## NCU01327 – M protein repeat protein in Neurospora crassa

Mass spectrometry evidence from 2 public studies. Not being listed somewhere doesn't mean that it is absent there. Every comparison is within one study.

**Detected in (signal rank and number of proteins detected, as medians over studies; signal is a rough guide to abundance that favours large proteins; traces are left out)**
mycelium — rank 1300 of 3600 (1 study)
conidia — rank 1600 of 3600 (1 study)
cultured cells — rank 2300 of 3600 (1 study)